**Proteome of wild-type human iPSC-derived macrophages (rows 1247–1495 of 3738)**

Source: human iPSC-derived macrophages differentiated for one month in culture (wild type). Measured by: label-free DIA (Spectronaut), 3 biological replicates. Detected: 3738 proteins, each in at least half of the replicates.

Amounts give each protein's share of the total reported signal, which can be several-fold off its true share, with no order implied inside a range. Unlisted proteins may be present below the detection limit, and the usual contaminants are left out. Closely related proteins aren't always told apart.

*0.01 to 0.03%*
A1BG (Alpha-1B-glycoprotein); AARS1 (Alanine--tRNA ligase, cytoplasmic); ACOT7 (Cytosolic acyl coenzyme A thioester hydrolase); ACOX1 (Peroxisomal acyl-coenzyme A oxidase 1); ALDH4A1 (Delta-1-pyrroline-5-carboxylate dehydrogenase, mitochondrial); AMPD2 (AMP deaminase 2); AP1G1 (AP-1 complex subunit gamma-1); AP2A2 (AP-2 complex subunit alpha-2); AP3D1 (AP-3 complex subunit delta-1); ARL1 (ADP-ribosylation factor-like protein 1); ARRB2 (Beta-arrestin-2); ASPH (Aspartyl/asparaginyl beta-hydroxylase); ATL3 (Atlastin-3); BASP1 (Brain acid soluble protein 1); CARS1 (Cysteine--tRNA ligase, cytoplasmic); CD276 (CD276 antigen); CD40 (Tumor necrosis factor receptor superfamily member 5); CD81 (CD81 antigen); CDS2 (Phosphatidate cytidylyltransferase 2); CELF2 (CUGBP Elav-like family member 2); CIAO1 (Probable cytosolic iron-sulfur protein assembly protein CIAO1); COPG2 (Coatomer subunit gamma-2); COX7A2L (Cytochrome c oxidase subunit 7A2-like, mitochondrial); CPNE3 (Copine-3).
CSDE1 (Cold shock domain-containing protein E1); CSNK2B (Casein kinase II subunit beta); CYP2S1 (Cytochrome P450 2S1); DAZAP1 (DAZ-associated protein 1); DDRGK1 (DDRGK domain-containing protein 1); DDX19A (ATP-dependent RNA helicase DDX19A); DDX39B (Spliceosome RNA helicase DDX39B); DENR (Density-regulated protein); DNAJB4 (DnaJ homolog subfamily B member 4); DNAJC13 (DnaJ homolog subfamily C member 13); DOCK2 (Dedicator of cytokinesis protein 2); DTYMK (Thymidylate kinase); DUSP23 (Dual specificity protein phosphatase 23); EFTUD2 (116 kDa U5 small nuclear ribonucleoprotein component); EHD3 (EH domain-containing protein 3); EIF3D (Eukaryotic translation initiation factor 3 subunit D); EIF3G (Eukaryotic translation initiation factor 3 subunit G); EIF3I (Eukaryotic translation initiation factor 3 subunit I); EIF3K (Eukaryotic translation initiation factor 3 subunit K); EIF3L (Eukaryotic translation initiation factor 3 subunit L); EIF4G2 (Eukaryotic translation initiation factor 4 gamma 2); ELAVL1 (ELAV-like protein 1); EMC2 (ER membrane protein complex subunit 2); EMC7 (Endoplasmic reticulum membrane protein complex subunit 7).
EPB41L1 (Band 4.1-like protein 1); EPHB2 (Ephrin type-B receptor 2); ERMP1 (Endoplasmic reticulum metallopeptidase 1); FAF2 (FAS-associated factor 2); FARSB (Phenylalanine--tRNA ligase beta subunit); FDXR (NADPH:adrenodoxin oxidoreductase, mitochondrial); FNTA (Protein farnesyltransferase/geranylgeranyltransferase type-1 subunit alpha); FUCA2 (Plasma alpha-L-fucosidase); GCHFR (GTP cyclohydrolase 1 feedback regulatory protein); GDI1 (Rab GDP dissociation inhibitor alpha); GIMAP4 (GTPase IMAP family member 4); GIT2 (ARF GTPase-activating protein GIT2); GMPPB (Mannose-1-phosphate guanylyltransferase catalytic subunit beta); GMPR2 (GMP reductase 2); GNA11 (Guanine nucleotide-binding protein subunit alpha-11); GSPT1 (Eukaryotic peptide chain release factor GTP-binding subunit ERF3A); HCCS (Holocytochrome c-type synthase); HDGF (Hepatoma-derived growth factor); HMOX1 (Heme oxygenase 1); HP1BP3 (Heterochromatin protein 1-binding protein 3); HS2ST1 (Heparan sulfate 2-O-sulfotransferase 1); HSDL2 (Hydroxysteroid dehydrogenase-like protein 2); HSPH1 (Heat shock protein 105 kDa); IFI35 (Interferon-induced 35 kDa protein).
ITGAV (Integrin alpha-V); KDSR (3-ketodihydrosphingosine reductase); KIF2A (Kinesin-like protein KIF2A); KPNA6 (Importin subunit alpha-7); KRT19 (Keratin, type I cytoskeletal 19); KYNU (Kynureninase); LMNB2 (Lamin-B2); LPCAT1 (Lysophosphatidylcholine acyltransferase 1); LRRC47 (Leucine-rich repeat-containing protein 47); LRRFIP1 (Leucine-rich repeat flightless-interacting protein 1); MANF (Mesencephalic astrocyte-derived neurotrophic factor); MAPK13 (Mitogen-activated protein kinase 13); MAVS (Mitochondrial antiviral-signaling protein); MBNL1 (Muscleblind-like protein 1); MCTS1 (Malignant T-cell-amplified sequence 1); MGAT1 (Alpha-1,3-mannosyl-glycoprotein 2-beta-N-acetylglucosaminyltransferase); MIEN1 (Migration and invasion enhancer 1); MMP14 (Matrix metalloproteinase-14); MPP1 (55 kDa erythrocyte membrane protein); MRC1 (Macrophage mannose receptor 1); MRPL12 (Large ribosomal subunit protein bL12m); MT-ND4 (NADH-ubiquinone oxidoreductase chain 4); MTX1 (Metaxin-1); MTX2 (Metaxin-2).
MX1 (Interferon-induced GTP-binding protein Mx1); MYO1C (Unconventional myosin-Ic); NCKAP1 (Nck-associated protein 1); NDUFA2 (NADH dehydrogenase [ubiquinone] 1 alpha subcomplex subunit 2); NDUFA5 (NADH dehydrogenase [ubiquinone] 1 alpha subcomplex subunit 5); NDUFB8 (NADH dehydrogenase [ubiquinone] 1 beta subcomplex subunit 8, mitochondrial); NDUFB9 (NADH dehydrogenase [ubiquinone] 1 beta subcomplex subunit 9); NDUFS5 (NADH dehydrogenase [ubiquinone] iron-sulfur protein 5); NDUFS7 (NADH dehydrogenase [ubiquinone] iron-sulfur protein 7, mitochondrial); NIBAN1 (Protein Niban 1); NSDHL (Sterol-4-alpha-carboxylate 3-dehydrogenase, decarboxylating); OAT (Ornithine aminotransferase, mitochondrial); OVCA2 (Esterase OVCA2); PAPSS1 (Bifunctional 3'-phosphoadenosine 5'-phosphosulfate synthase 1); PCBP2 (Poly(rC)-binding protein 2); PCYT1A (Choline-phosphate cytidylyltransferase A); PDLIM5 (PDZ and LIM domain protein 5); PDPR (Pyruvate dehydrogenase phosphatase regulatory subunit, mitochondrial); PDXDC1 (Pyridoxal-dependent decarboxylase domain-containing protein 1); PFDN2 (Prefoldin subunit 2); PIP4K2A (Phosphatidylinositol 5-phosphate 4-kinase type-2 alpha); PITPNB (Phosphatidylinositol transfer protein beta isoform); PITRM1 (Presequence protease, mitochondrial); PLP2 (Proteolipid protein 2).
PPCS (Phosphopantothenate--cysteine ligase); PPP2R2A (Serine/threonine-protein phosphatase 2A 55 kDa regulatory subunit B alpha isoform); PRPF19 (Pre-mRNA-processing factor 19); PRPF8 (Pre-mRNA-processing-splicing factor 8); PSMB5 (Proteasome subunit beta type-5); PSMB8 (Proteasome subunit beta type-8); PSMD12 (26S proteasome non-ATPase regulatory subunit 12); PSMD14 (26S proteasome non-ATPase regulatory subunit 14); PSMD7 (26S proteasome non-ATPase regulatory subunit 7); PTPN12 (Tyrosine-protein phosphatase non-receptor type 12); PTPRE (Receptor-type tyrosine-protein phosphatase epsilon); RAB5B (Ras-related protein Rab-5B); RBBP7 (Histone-binding protein RBBP7); RBP1 (Retinol-binding protein 1); RECQL (ATP-dependent DNA helicase Q1); RER1 (Protein RER1); RETREG3 (Reticulophagy regulator 3); ROCK2 (Rho-associated protein kinase 2); RPE (Ribulose-phosphate 3-epimerase); RPS15 (Small ribosomal subunit protein uS19); RPS6KA1 (Ribosomal protein S6 kinase alpha-1); RUFY1 (RUN and FYVE domain-containing protein 1); SAR1A (Small COPII coat GTPase SAR1A); SCAMP3 (Secretory carrier-associated membrane protein 3).
SDCBP (Syntenin-1); SDHC (Succinate dehydrogenase cytochrome b560 subunit, mitochondrial); SEC13 (Protein SEC13 homolog); SH3GLB1 (Endophilin-B1); SIRPA (Tyrosine-protein phosphatase non-receptor type substrate 1); SKP1 (S-phase kinase-associated protein 1); SLC7A5 (Large neutral amino acids transporter small subunit 1); SNRPA1 (U2 small nuclear ribonucleoprotein A'); SNTB1 (Beta-1-syntrophin); SNX12 (Sorting nexin-12); SNX27 (Sorting nexin-27); SOAT1 (Sterol O-acyltransferase 1); SPAG9 (C-Jun-amino-terminal kinase-interacting protein 4); STX4 (Syntaxin-4); STXBP3 (Syntaxin-binding protein 3); SULT1A1 (Sulfotransferase 1A1); TARS1 (Threonine--tRNA ligase 1, cytoplasmic); TIMM9 (Mitochondrial import inner membrane translocase subunit Tim9); TMX3 (Protein disulfide-isomerase TMX3); TP53I3 (Quinone oxidoreductase PIG3); TPP2 (Tripeptidyl-peptidase 2); TSN (Translin); TXNRD2 (Thioredoxin reductase 2, mitochondrial); U2AF2 (Splicing factor U2AF 65 kDa subunit).
UBA7 (Ubiquitin-like modifier-activating enzyme 7); UBL5 (Ubiquitin-like protein 5); UPF1 (Regulator of nonsense transcripts 1); UQCRQ (Cytochrome b-c1 complex subunit 8); UROD (Uroporphyrinogen decarboxylase); VAV1 (Proto-oncogene vav); VPS33A (Vacuolar protein sorting-associated protein 33A); VTI1B (Vesicle transport through interaction with t-SNAREs homolog 1B); WAS (Actin nucleation-promoting factor WAS); WBP2 (WW domain-binding protein 2); WDR91 (WD repeat-containing protein 91).

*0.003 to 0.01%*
ABCF1 (ATP-binding cassette sub-family F member 1); ACTR1A (Alpha-centractin); AGK (Acylglycerol kinase, mitochondrial); AHSA1 (Activator of 90 kDa heat shock protein ATPase homolog 1); ALAD (Delta-aminolevulinic acid dehydratase); AP1S1 (AP-1 complex subunit sigma-1A); APOO (MICOS complex subunit MIC26); ARHGEF2 (Rho guanine nucleotide exchange factor 2); BLOC1S2 (Biogenesis of lysosome-related organelles complex 1 subunit 2); BORCS5 (BLOC-1-related complex subunit 5); BORCS6 (BLOC-1-related complex subunit 6); CASP3 (Caspase-3); CDC5L (Cell division cycle 5-like protein); COPS4 (COP9 signalosome complex subunit 4); COPS8 (COP9 signalosome complex subunit 8); CUTA (Protein CutA); DPM3 (Dolichol-phosphate mannosyltransferase subunit 3); ENO2 (Gamma-enolase); ENOSF1 (Mitochondrial enolase superfamily member 1); ETFDH (Electron transfer flavoprotein-ubiquinone oxidoreductase, mitochondrial); GK (Glycerol kinase); GRPEL1 (GrpE protein homolog 1, mitochondrial).
GYG1 (Glycogenin-1); IGF2BP1 (Insulin-like growth factor 2 mRNA-binding protein 1); ILVBL (2-hydroxyacyl-CoA lyase 2); ITGA3 (Integrin alpha-3); KGD4 (Alpha-ketoglutarate dehydrogenase component 4); KMO (Kynurenine 3-monooxygenase); LACTB2 (Endoribonuclease LACTB2); MACROH2A2 (Core histone macro-H2A.2); MAGT1 (Dolichyl-diphosphooligosaccharide--protein glycosyltransferase subunit MAGT1); MGST1 (Microsomal glutathione S-transferase 1); MRPS23 (Small ribosomal subunit protein mS23); MRPS28 (Small ribosomal subunit protein bS1m); MTHFD2 (Bifunctional methylenetetrahydrofolate dehydrogenase/cyclohydrolase, mitochondrial); NCK1 (SH2/SH3 adapter protein NCK1); NDUFAF3 (NADH dehydrogenase [ubiquinone] 1 alpha subcomplex assembly factor 3); NDUFB5 (NADH dehydrogenase [ubiquinone] 1 beta subcomplex subunit 5, mitochondrial); NOMO1 (BOS complex subunit NOMO1); NRAS (GTPase NRas); PLGRKT (Plasminogen receptor (KT)); PTBP3 (Polypyrimidine tract-binding protein 3); PTGR3 (Prostaglandin reductase 3); RAB8B (Ras-related protein Rab-8B).
RHEB (GTP-binding protein Rheb); RNF213 (E3 ubiquitin-protein ligase RNF213); RRAS (Ras-related protein R-Ras); SASH3 (SAM and SH3 domain-containing protein 3); SEC63 (Translocation protein SEC63 homolog); SNAP29 (Synaptosomal-associated protein 29); SNRPD1 (Small nuclear ribonucleoprotein Sm D1); SNU13 (NHP2-like protein 1); SORD (Sorbitol dehydrogenase); SRP68 (Signal recognition particle subunit SRP68); SRP9 (Signal recognition particle 9 kDa protein); SRPRB (Signal recognition particle receptor subunit beta); SRSF9 (Serine/arginine-rich splicing factor 9); STAT3 (Signal transducer and activator of transcription 3); SUGT1 (Protein SGT1 homolog); SUMF1 (Formylglycine-generating enzyme); SUPV3L1 (ATP-dependent RNA helicase SUPV3L1, mitochondrial); SYK (Tyrosine-protein kinase SYK); TAX1BP3 (Tax1-binding protein 3); TIMM44 (Mitochondrial import inner membrane translocase subunit TIM44); UBE2K (Ubiquitin-conjugating enzyme E2 K); USP9X (Ubiquitin carboxyl-terminal hydrolase 9X).
VAMP7 (Vesicle-associated membrane protein 7); XPO1 (Exportin-1); YBX3 (Y-box-binding protein 3); YWHAH (14-3-3 protein eta).